## Proteome of isolated gastrocnemius muscle fibres from summer-active thirteen-lined ground squirrels [1-327 of 2622]

Gastrocnemius muscle was taken from thirteen-lined ground squirrels (Ictidomys tridecemlineatus) in summer, when the animals are active and do not hibernate. Connective tissue was loosened with collagenase, and bundles of individual fibres were picked out by hand before the proteins were digested and measured with isobaric (TMTpro) labelling. These summer animals are the non-hibernating reference for a study of whether skeletal muscle myosin and its energy use change during hibernation.

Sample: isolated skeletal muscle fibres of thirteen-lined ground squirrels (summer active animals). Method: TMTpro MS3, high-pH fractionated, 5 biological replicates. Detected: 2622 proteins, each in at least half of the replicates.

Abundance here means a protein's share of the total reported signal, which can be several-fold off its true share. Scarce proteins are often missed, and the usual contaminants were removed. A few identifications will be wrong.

| Rank | Gene | Protein name | Amount (%) |
| --- | --- | --- | --- |
| 1 | MYH1 | Myosin heavy chain 1 | 11 |
| 2 | NEB | Nebulin | 5.1 |
| 3 | ACTA1 | Actin alpha 1, skeletal muscle | 3 |
| 4 | LOC101973267 | Myosin-4 | 2.5 |
| 5 | Tpm1 | Isoform of I3MEJ9, Tropomyosin 1 | 1.5 |
| 6 | MYH7 | Myosin-7 | 1.4 |
| 7 | ATP2A1 | Calcium-transporting ATPase | 1.3 |
| 8 | MYL1 | Myosin light chain 1 | 1.3 |
| 9 | MYL11 | Myosin light chain, phosphorylatable, fast skeletal muscle | 1.3 |
| 10 | A0A287D344 | Ig-like domain-containing protein | 1.2 |
| 11 | MYOM2 | Myomesin 2 | 1.1 |
| 12 | RYR1 | Ryanodine receptor 1 | 1 |
| 13 | ACTN3 | Actinin alpha 3 | 0.95 |
| 14 | MYOM1 | Isoform of I3M6S0, Myomesin 1 | 0.91 |
| 15 | PYGM | Alpha-1,4 glucan phosphorylase | 0.86 |
| 16 | ACTN2 | Actinin alpha 2 | 0.86 |
| 17 | FLNC | Filamin C | 0.83 |
| 18 | LOC120884505 | Myosin-2 | 0.83 |
| 19 | MYBPC1 | Isoform of I3M1K3, Myosin binding protein C, slow type | 0.79 |
| 20 | TPM2 | Tropomyosin 2 | 0.7 |
| 21 | MYBPC2 | Myosin binding protein C, fast type | 0.68 |
| 22 | PLEC | Plectin | 0.64 |
| 23 | Atp5f1b | ATP synthase subunit beta | 0.61 |
| 24 | ATP5F1A | Isoform of A0A287D7R5, ATP synthase subunit alpha | 0.59 |
| 25 | PFKM | ATP-dependent 6-phosphofructokinase | 0.55 |
| 26 | TNNT3 | Troponin T3, fast skeletal type | 0.52 |
| 27 | CKM | creatine kinase | 0.48 |
| 28 | TNNC2 | Troponin C2, fast skeletal type | 0.47 |
| 29 | TNNI2 | Isoform of A0A287CU62, Troponin I2, fast skeletal type | 0.41 |
| 30 | ALDOA | Fructose-bisphosphate aldolase | 0.4 |
| 31 | CKMT2 | creatine kinase | 0.4 |
| 32 | PKM | Isoform of A0A287DBC4, Pyruvate kinase | 0.39 |
| 33 | ENO1 | phosphopyruvate hydratase | 0.37 |
| 34 | NNT | proton-translocating NAD(P)(+) transhydrogenase | 0.33 |
| 35 | CACNA2D1 | Calcium voltage-gated channel auxiliary subunit alpha2delta 1 | 0.33 |
| 36 | Gapdh | Isoform of I3M9Y0, Glyceraldehyde-3-phosphate dehydrogenase | 0.32 |
| 37 | CASQ1 | Calsequestrin | 0.3 |
| 38 | COL6A3 | Isoform of A0A287DBG3, Collagen type VI alpha 3 chain | 0.3 |
| 39 | LAMA2 | Laminin subunit alpha 2 | 0.28 |
| 40 | Srl | Sarcalumenin | 0.28 |
| 41 | A0A287DAK4 | Immunoglobulin I-set domain-containing protein | 0.27 |
| 42 | I3M8I4 | Ig-like domain-containing protein | 0.26 |
| 43 | MYL2 | Myosin light chain 2 | 0.26 |
| 44 | ATP1A2 | Sodium/potassium-transporting ATPase subunit alpha | 0.26 |
| 45 | ENO3 | phosphopyruvate hydratase | 0.26 |
| 46 | GPD2 | Glycerol-3-phosphate dehydrogenase | 0.26 |
| 47 | AMPD1 | AMP deaminase | 0.25 |
| 48 | PHKA1 | Phosphorylase b kinase regulatory subunit | 0.25 |
| 49 | UQCRC1 | Cytochrome b-c1 complex subunit 1, mitochondrial | 0.24 |
| 50 | HADHA | enoyl-CoA hydratase | 0.24 |
| 51 | Lrpprc | Leucine rich pentatricopeptide repeat containing | 0.23 |
| 52 | SLC25A4 | ADP/ATP translocase | 0.23 |
| 53 | DYSF | Isoform of A0A287D6H7, Dysferlin | 0.23 |
| 54 | ACO2 | Aconitate hydratase, mitochondrial | 0.23 |
| 55 | UQCRC2 | Cytochrome b-c1 complex subunit 2, mitochondrial | 0.22 |
| 56 | NDUFS1 | NADH-ubiquinone oxidoreductase 75 kDa subunit, mitochondrial | 0.21 |
| 57 | MYL3 | Myosin light chain 3 | 0.21 |
| 58 | MDH2 | Malate dehydrogenase | 0.21 |
| 59 | VDAC1 | Voltage dependent anion channel 1 | 0.21 |
| 60 | IDH2 | Isocitrate dehydrogenase | 0.21 |
| 61 | DES | Desmin | 0.2 |
| 62 | ACADVL | Acyl-CoA dehydrogenase very long chain | 0.2 |
| 63 | HSPA8 | Heat shock protein family A (Hsp70) member 8 | 0.2 |
| 64 | SLC25A12 | Solute carrier family 25 member 12 | 0.2 |
| 65 | LAMB1 | Laminin subunit beta 1 | 0.19 |
| 66 | LOC101965209 | Cytochrome c oxidase subunit 5B, mitochondrial | 0.19 |
| 67 | PHKB | Isoform of A0A287D498, Phosphorylase b kinase regulatory subunit | 0.19 |
| 68 | HSP90AB1 | Heat shock protein 90 alpha family class B member 1 | 0.19 |
| 69 | MYH9 | Myosin heavy chain 9 | 0.19 |
| 70 | OGDH | oxoglutarate dehydrogenase (succinyl-transferring) | 0.19 |
| 71 | LAMC1 | Laminin subunit gamma 1 | 0.18 |
| 72 | MYH11 | Myosin heavy chain 11 | 0.18 |
| 73 | ANXA6 | Isoform of I3M9I0, Annexin | 0.18 |
| 74 | DYNC1H1 | Dynein cytoplasmic 1 heavy chain 1 | 0.18 |
| 75 | ACSL1 | Long-chain-fatty-acid--CoA ligase | 0.18 |
| 76 | Fhl1 | Isoform of I3NBN1, Four and a half LIM domains 1 | 0.17 |
| 77 | MYOM3 | Myomesin 3 | 0.17 |
| 78 | HSPA9 | Stress-70 protein, mitochondrial | 0.17 |
| 79 | PGK1 | Phosphoglycerate kinase | 0.17 |
| 80 | Ldha | L-lactate dehydrogenase | 0.17 |
| 81 | VCL | Vinculin | 0.16 |
| 82 | NDUFV2 | NADH dehydrogenase [ubiquinone] flavoprotein 2, mitochondrial | 0.16 |
| 83 | CAPZA2 | F-actin-capping protein subunit alpha | 0.16 |
| 84 | HADHB | Hydroxyacyl-CoA dehydrogenase trifunctional multienzyme complex subunit beta | 0.16 |
| 85 | SPTB | Spectrin beta chain | 0.16 |
| 86 | OPA1 | Dynamin-like 120 kDa protein, mitochondrial | 0.16 |
| 87 | Atp5pb | ATP synthase subunit b | 0.16 |
| 88 | VCP | Transitional endoplasmic reticulum ATPase | 0.16 |
| 89 | HSPG2 | Heparan sulfate proteoglycan 2 | 0.15 |
| 90 | EEF2 | Eukaryotic translation elongation factor 2 | 0.15 |
| 91 | ETFDH | Electron transfer flavoprotein-ubiquinone oxidoreductase | 0.15 |
| 92 | TPI1 | Triosephosphate isomerase | 0.15 |
| 93 | CCT8 | T-complex protein 1 subunit theta | 0.15 |
| 94 | ETFA | Electron transfer flavoprotein subunit alpha | 0.14 |
| 95 | MYOZ1 | Myozenin 1 | 0.14 |
| 96 | FBN1 | Fibrillin 1 | 0.14 |
| 97 | IMMT | MICOS complex subunit MIC60 | 0.14 |
| 98 | SDHA | Succinate dehydrogenase [ubiquinone] flavoprotein subunit, mitochondrial | 0.14 |
| 99 | UGP2 | UTP--glucose-1-phosphate uridylyltransferase | 0.14 |
| 100 | ATP2A2 | Calcium-transporting ATPase | 0.14 |
| 101 | LOC101973014 | Carboxylic ester hydrolase | 0.14 |
| 102 | LAMB2 | Laminin subunit beta 2 | 0.14 |
| 103 | COX4I1 | Cytochrome c oxidase subunit 4 | 0.13 |
| 104 | CA3 | Carbonic anhydrase | 0.13 |
| 105 | FH | Fumarate hydratase, mitochondrial | 0.13 |
| 106 | HK2 | hexokinase | 0.13 |
| 107 | SDHB | Succinate dehydrogenase [ubiquinone] iron-sulfur subunit, mitochondrial | 0.13 |
| 108 | KLHL41 | Kelch like family member 41 | 0.13 |
| 109 | PSMD2 | 26S proteasome non-ATPase regulatory subunit 2 | 0.13 |
| 110 | ATP5PD | ATP synthase subunit d, mitochondrial | 0.13 |
| 111 | LMNA | Lamin A/C | 0.12 |
| 112 | CCT2 | T-complex protein 1 subunit beta | 0.12 |
| 113 | Atp5f1c | ATP synthase F1 subunit gamma | 0.12 |
| 114 | A0A287CWB2 | Ig-like domain-containing protein | 0.12 |
| 115 | TRIM72 | Tripartite motif containing 72 | 0.12 |
| 116 | SUCLA2 | Succinate--CoA ligase | 0.12 |
| 117 | DHRS7C | Dehydrogenase/reductase 7C | 0.12 |
| 118 | SYNM | Synemin | 0.12 |
| 119 | LDB3 | Isoform of I3M266, LIM domain binding 3 | 0.12 |
| 120 | SPTAN1 | Isoform of A0A287CYK6, Spectrin alpha, non-erythrocytic 1 | 0.12 |
| 121 | TUBB4B | Tubulin beta chain | 0.12 |
| 122 | VDAC2 | Voltage dependent anion channel 2 | 0.11 |
| 123 | ATP5PO | ATP synthase subunit O, mitochondrial | 0.11 |
| 124 | ACTB | Actin beta | 0.11 |
| 125 | ACAT1 | Acetyl-CoA acetyltransferase 1 | 0.11 |
| 126 | PGM1 | Isoform of A0A287DGJ8, Phosphoglucomutase 1 | 0.11 |
| 127 | PTGES2 | Prostaglandin E synthase 2 | 0.11 |
| 128 | PSMD1 | 26S proteasome non-ATPase regulatory subunit 1 | 0.11 |
| 129 | ANXA2 | Annexin | 0.11 |
| 130 | ACAA2 | Acetyl-CoA acyltransferase 2 | 0.11 |
| 131 | COX5A | Cytochrome c oxidase subunit 5A, mitochondrial | 0.11 |
| 132 | TUFM | Elongation factor Tu | 0.11 |
| 133 | ACADL | Long-chain specific acyl-CoA dehydrogenase, mitochondrial | 0.11 |
| 134 | CPT1B | carnitine O-palmitoyltransferase | 0.11 |
| 135 | ACADS | Acyl-CoA dehydrogenase short chain | 0.1 |
| 136 | NDUFV1 | NADH dehydrogenase [ubiquinone] flavoprotein 1, mitochondrial | 0.1 |
| 137 | DLD | Dihydrolipoyl dehydrogenase | 0.1 |
| 138 | PSMD3 | Proteasome 26S subunit, non-ATPase 3 | 0.1 |
| 139 | CPT2 | Carnitine palmitoyltransferase 2 | 0.1 |
| 140 | SPTBN1 | Spectrin beta chain | 0.1 |
| 141 | VDAC3 | Voltage dependent anion channel 3 | 0.099 |
| 142 | ANXA11 | Annexin | 0.098 |
| 143 | MB | Myoglobin | 0.098 |
| 144 | Col6a1 | Collagen type VI alpha 1 chain | 0.097 |
| 145 | MYL6B | Myosin light chain 6B | 0.097 |
| 146 | USP9X | ubiquitinyl hydrolase 1 | 0.096 |
| 147 | Cisd1 | CDGSH iron sulfur domain 1 | 0.095 |
| 148 | Hspa5 | 78 kDa glucose-regulated protein | 0.095 |
| 149 | PDHB | Pyruvate dehydrogenase E1 component subunit beta | 0.095 |
| 150 | PHB2 | Prohibitin | 0.095 |
| 151 | PDHX | Dihydrolipoamide acetyltransferase component of pyruvate dehydrogenase complex | 0.095 |
| 152 | IDH3B | Isocitrate dehydrogenase | 0.093 |
| 153 | TUBA4A | Tubulin alpha chain | 0.093 |
| 154 | PSMC3 | Proteasome 26S subunit, ATPase 3 | 0.092 |
| 155 | EPRS1 | Glutamyl-prolyl-tRNA synthetase 1 | 0.092 |
| 156 | CTSD | Cathepsin D | 0.091 |
| 157 | PADI2 | Protein-arginine deiminase | 0.091 |
| 158 | CAPZB | Isoform of A0A287DAY1, F-actin-capping protein subunit beta | 0.09 |
| 159 | MYOT | Myotilin | 0.09 |
| 160 | NID1 | Nidogen 1 | 0.09 |
| 161 | P4HB | Protein disulfide-isomerase | 0.089 |
| 162 | TLN1 | Talin 1 | 0.089 |
| 163 | TPP2 | Isoform of I3M7G1, Tripeptidyl-peptidase 2 | 0.088 |
| 164 | CS | Citrate synthase | 0.088 |
| 165 | NDUFB5 | NADH dehydrogenase [ubiquinone] 1 beta subcomplex subunit 5, mitochondrial | 0.088 |
| 166 | PRDX1 | Peroxiredoxin-1 | 0.088 |
| 167 | NDUFS2 | NADH dehydrogenase [ubiquinone] iron-sulfur protein 2, mitochondrial | 0.087 |
| 168 | BAG2 | BCL2 associated athanogene 2 | 0.087 |
| 169 | SUCLG1 | Succinate--CoA ligase | 0.086 |
| 170 | SMYD1 | SET and MYND domain containing 1 | 0.086 |
| 171 | PSMC2 | Proteasome 26S subunit, ATPase 2 | 0.085 |
| 172 | ALDOC | Fructose-bisphosphate aldolase | 0.085 |
| 173 | NDUFB7 | NADH dehydrogenase [ubiquinone] 1 beta subcomplex subunit 7 | 0.084 |
| 174 | PVALB | Parvalbumin | 0.084 |
| 175 | CCT5 | T-complex protein 1 subunit epsilon | 0.083 |
| 176 | NIPSNAP2 | Nipsnap homolog 2 | 0.082 |
| 177 | AK1 | Adenylate kinase isoenzyme 1 | 0.081 |
| 178 | MYO18A | Isoform of A0A287D500, Myosin XVIIIA | 0.081 |
| 179 | SLC25A3 | Phosphate carrier protein, mitochondrial | 0.081 |
| 180 | DLAT | Acetyltransferase component of pyruvate dehydrogenase complex | 0.081 |
| 181 | LAP3 | Cytosol aminopeptidase | 0.081 |
| 182 | ECPAS | Proteasome-associated protein ECM29 homolog | 0.08 |
| 183 | CRAT | Carnitine O-acetyltransferase | 0.08 |
| 184 | CANX | Calnexin | 0.08 |
| 185 | LGALS1 | Galectin | 0.08 |
| 186 | IDH3A | Isocitrate dehydrogenase | 0.08 |
| 187 | PHKG1 | phosphorylase kinase | 0.079 |
| 188 | WDR1 | WD repeat domain 1 | 0.079 |
| 189 | Atp5pf | ATP synthase-coupling factor 6, mitochondrial | 0.079 |
| 190 | RTN4 | Isoform of I3LWP8, Reticulon | 0.078 |
| 191 | CAT | Catalase | 0.078 |
| 192 | CAMK2B | calcium/calmodulin-dependent protein kinase | 0.078 |
| 193 | PSMC6 | 26S proteasome regulatory subunit 10B | 0.077 |
| 194 | LMNB1 | Lamin B1 | 0.077 |
| 195 | LONP1 | Lon protease homolog, mitochondrial | 0.077 |
| 196 | GDI2 | Rab GDP dissociation inhibitor | 0.076 |
| 197 | ALDH2 | Aldehyde dehydrogenase 2 family member | 0.076 |
| 198 | CLTC | Clathrin heavy chain | 0.076 |
| 199 | ALDH6A1 | Aldehyde dehydrogenase 6 family member A1 | 0.076 |
| 200 | PON3 | Paraoxonase | 0.076 |
| 201 | CCT6A | Chaperonin containing TCP1 subunit 6A | 0.076 |
| 202 | FARSB | Phenylalanine--tRNA ligase beta subunit | 0.075 |
| 203 | DDB1 | DNA damage-binding protein 1 | 0.075 |
| 204 | ECHS1 | Enoyl-CoA hydratase, short chain 1 | 0.075 |
| 205 | CAVIN2 | Caveolae associated protein 2 | 0.075 |
| 206 | HSP90B1 | Heat shock protein 90 beta family member 1 | 0.074 |
| 207 | NDUFA7 | NADH dehydrogenase [ubiquinone] 1 alpha subcomplex subunit 7 | 0.074 |
| 208 | PPP2R1A | Protein phosphatase 2 scaffold subunit Aalpha | 0.074 |
| 209 | Dmd | Dystrophin | 0.074 |
| 210 | SAMM50 | SAMM50 sorting and assembly machinery component | 0.074 |
| 211 | FECH | Ferrochelatase | 0.074 |
| 212 | COII | Cytochrome c oxidase subunit 2 | 0.074 |
| 213 | AFG3L2 | AFG3 like matrix AAA peptidase subunit 2 | 0.074 |
| 214 | APOA1 | Apolipoprotein A-I | 0.074 |
| 215 | UBA1 | E1 ubiquitin-activating enzyme | 0.074 |
| 216 | CACNB1 | Isoform of I3MGP4, Voltage-dependent L-type calcium channel subunit beta-1 | 0.073 |
| 217 | NDUFS8 | NADH dehydrogenase [ubiquinone] iron-sulfur protein 8, mitochondrial | 0.073 |
| 218 | ATP5ME | ATP synthase subunit e, mitochondrial | 0.073 |
| 219 | ANXA5 | Annexin | 0.073 |
| 220 | DECR1 | 2,4-dienoyl-CoA reductase 1 | 0.073 |
| 221 | GPD1 | Glycerol-3-phosphate dehydrogenase | 0.072 |
| 222 | MYBPH | Myosin binding protein H | 0.071 |
| 223 | LETM1 | Mitochondrial proton/calcium exchanger protein | 0.071 |
| 224 | HSD17B10 | Hydroxysteroid 17-beta dehydrogenase 10 | 0.071 |
| 225 | BIN1 | Bridging integrator 1 | 0.07 |
| 226 | CCT7 | T-complex protein 1 subunit eta | 0.07 |
| 227 | PSMD11 | Proteasome 26S subunit, non-ATPase 11 | 0.07 |
| 228 | ALDH1A1 | Aldehyde dehydrogenase 1 family member A1 | 0.07 |
| 229 | DNM1L | Dynamin 1 like | 0.069 |
| 230 | AIFM1 | Apoptosis inducing factor mitochondria associated 1 | 0.069 |
| 231 | PGAM2 | Phosphoglycerate mutase | 0.069 |
| 232 | PSMA5 | Proteasome subunit alpha type | 0.069 |
| 233 | DAG1 | Dystroglycan 1 | 0.068 |
| 234 | SH3BGR | SH3 domain-binding glutamic acid-rich protein | 0.068 |
| 235 | NDUFA10 | NADH dehydrogenase [ubiquinone] 1 alpha subcomplex subunit 10, mitochondrial | 0.067 |
| 236 | CAND2 | Cullin associated and neddylation dissociated 2 (putative) | 0.067 |
| 237 | ATP1B1 | Sodium/potassium-transporting ATPase subunit beta | 0.067 |
| 238 | VWA8 | von Willebrand factor A domain containing 8 | 0.067 |
| 239 | NDUFB8 | NADH dehydrogenase [ubiquinone] 1 beta subcomplex subunit 8, mitochondrial | 0.066 |
| 240 | RACK1 | Receptor for activated C kinase 1 | 0.066 |
| 241 | Eif5a | Eukaryotic translation initiation factor 5A | 0.065 |
| 242 | Phb | Prohibitin | 0.065 |
| 243 | PCCB | Propionyl-CoA carboxylase subunit beta | 0.064 |
| 244 | GPI | Glucose-6-phosphate isomerase | 0.064 |
| 245 | ACTC1 | Actin alpha cardiac muscle 1 | 0.064 |
| 246 | COPS2 | COP9 signalosome subunit 2 | 0.064 |
| 247 | SLC25A11 | Solute carrier family 25 member 11 | 0.063 |
| 248 | Trdn | Triadin | 0.063 |
| 249 | GSN | Gelsolin | 0.063 |
| 250 | CCT3 | T-complex protein 1 subunit gamma | 0.063 |
| 251 | PDIA3 | Protein disulfide-isomerase | 0.062 |
| 252 | MYH8 | Myosin heavy chain 8 | 0.062 |
| 253 | UNC45B | Protein unc-45 homolog B | 0.062 |
| 254 | ITGB1 | Integrin beta | 0.062 |
| 255 | COQ9 | Ubiquinone biosynthesis protein | 0.062 |
| 256 | I3N7W8 | Chaperonin 60 | 0.061 |
| 257 | SGCD | Sarcoglycan delta | 0.061 |
| 258 | PSMA1 | Proteasome subunit alpha type | 0.061 |
| 259 | CRYAB | Alpha-crystallin B chain | 0.061 |
| 260 | COL6A2 | Collagen type VI alpha 2 chain | 0.061 |
| 261 | CCT4 | T-complex protein 1 subunit delta | 0.061 |
| 262 | CHCHD3 | Coiled-coil-helix-coiled-coil-helix domain containing 3 | 0.061 |
| 263 | HSDL2 | Hydroxysteroid dehydrogenase like 2 | 0.06 |
| 264 | Psmc1 | Proteasome 26S subunit, ATPase 1 | 0.06 |
| 265 | GYS1 | Glycogen [starch] synthase | 0.06 |
| 266 | FLNA | Filamin A | 0.06 |
| 267 | PDHA1 | Pyruvate dehydrogenase E1 component subunit alpha | 0.06 |
| 268 | Nomo2 | NODAL modulator 2 | 0.059 |
| 269 | APOBEC2 | Apolipoprotein B mRNA editing enzyme catalytic subunit 2 | 0.059 |
| 270 | MVP | Major vault protein | 0.058 |
| 271 | A0A287CSV2 | Titin | 0.058 |
| 272 | LOC101962681 | Aspartate aminotransferase, mitochondrial-like | 0.057 |
| 273 | NDUFS3 | NADH dehydrogenase [ubiquinone] iron-sulfur protein 3, mitochondrial | 0.057 |
| 274 | H2BC3 | Histone H2B | 0.057 |
| 275 | L2HGDH | L-2-hydroxyglutarate dehydrogenase | 0.057 |
| 276 | CALM3 | Calmodulin 3 | 0.056 |
| 277 | A0A287DA03 | Medium-chain acyl-CoA dehydrogenase | 0.056 |
| 278 | EEA1 | Early endosome antigen 1 | 0.055 |
| 279 | TF | Serotransferrin | 0.055 |
| 280 | RPSA | 40S ribosomal protein SA | 0.055 |
| 281 | COQ8A | Coenzyme Q8A | 0.055 |
| 282 | RPL4 | 60S ribosomal protein L4 | 0.054 |
| 283 | RPLP2 | 60S acidic ribosomal protein P2 | 0.054 |
| 284 | DCN | Decorin | 0.054 |
| 285 | EHD1 | EH domain containing 1 | 0.054 |
| 286 | NDUFAB1 | Acyl carrier protein | 0.053 |
| 287 | TNNC1 | Troponin C1, slow skeletal and cardiac type | 0.053 |
| 288 | PCCA | Propionyl-CoA carboxylase alpha chain, mitochondrial | 0.053 |
| 289 | PACSIN3 | Protein kinase C and casein kinase substrate in neurons 3 | 0.053 |
| 290 | FLOT2 | Flotillin | 0.053 |
| 291 | CUL5 | Cullin 5 | 0.053 |
| 292 | DARS1 | Aspartate--tRNA ligase, cytoplasmic | 0.052 |
| 293 | MYO1C | Myosin IC | 0.052 |
| 294 | NDUFA13 | NADH dehydrogenase [ubiquinone] 1 alpha subcomplex subunit 13 | 0.052 |
| 295 | COPS4 | COP9 signalosome complex subunit 4 | 0.051 |
| 296 | Tpm3 | Tropomyosin 3 | 0.051 |
| 297 | RPS27A | Ubiquitin-40S ribosomal protein S27a | 0.051 |
| 298 | OPLAH | 5-oxoprolinase, ATP-hydrolysing | 0.051 |
| 299 | Eef1a1 | Elongation factor 1-alpha | 0.051 |
| 300 | COX7C | Cytochrome c oxidase subunit 7C, mitochondrial | 0.051 |
| 301 | ADSS1 | Isoform of I3MW58, Adenylosuccinate synthetase | 0.05 |
| 302 | EPHX1 | Epoxide hydrolase | 0.05 |
| 303 | CACNG1 | Voltage-dependent calcium channel gamma-1 subunit | 0.05 |
| 304 | NDUFB9 | NADH dehydrogenase [ubiquinone] 1 beta subcomplex subunit 9 | 0.05 |
| 305 | EEF1A2 | Elongation factor 1-alpha | 0.05 |
| 306 | SGCA | Sarcoglycan alpha | 0.049 |
| 307 | Rpl7a | 60S ribosomal protein L7a | 0.049 |
| 308 | MYH14 | Myosin heavy chain 14 | 0.049 |
| 309 | NDUFB10 | NADH dehydrogenase [ubiquinone] 1 beta subcomplex subunit 10 | 0.049 |
| 310 | CAP2 | Adenylyl cyclase-associated protein | 0.049 |
| 311 | Rps2 | 40S ribosomal protein S2 | 0.048 |
| 312 | NDUFC2 | NADH dehydrogenase [ubiquinone] 1 subunit C2 | 0.048 |
| 313 | CD36 | CD36 molecule | 0.048 |
| 314 | MYLK2 | Myosin light chain kinase 2, skeletal/cardiac muscle | 0.048 |
| 315 | Aldh9a1 | Aldehyde dehydrogenase 9 family member A1 | 0.048 |
| 316 | CISD2 | CDGSH iron-sulfur domain-containing protein 2 | 0.048 |
| 317 | LOC101960145 | Glutathione S-transferase | 0.047 |
| 318 | Rab1a | RAB1A, member RAS oncogene family | 0.047 |
| 319 | PSMD13 | 26S proteasome non-ATPase regulatory subunit 13 | 0.047 |
| 320 | NDUFS4 | NADH dehydrogenase [ubiquinone] iron-sulfur protein 4, mitochondrial | 0.047 |
| 321 | TXLNB | Taxilin beta | 0.047 |
| 322 | Cfl2 | Cofilin 2 | 0.047 |
| 323 | Tpt1 | Tumor protein, translationally-controlled 1 | 0.047 |
| 324 | PDLIM5 | PDZ and LIM domain 5 | 0.047 |
| 325 | DDX1 | ATP-dependent RNA helicase | 0.047 |
| 326 | CYC1 | Cytochrome c1, heme protein, mitochondrial | 0.046 |
| 327 | Hspa1a | Heat shock protein family A (Hsp70) member 1A | 0.046 |

Contractile proteins lead the list: fast myosin heavy chains (MYH1 and myosin-4, the IIb isoform), nebulin, skeletal actin and tropomyosin. Fast-fibre isoforms such as MYL1, TNNT3, TNNC2, TNNI2, ACTN3 and the SERCA1 pump ATP2A1 rank high, as expected for a largely fast, glycolytic muscle, though slow myosin MYH7 is also abundant, ranking sixth. Glycogen phosphorylase (PYGM), phosphofructokinase (PFKM) and creatine kinase are also prominent, in line with fast-twitch metabolism.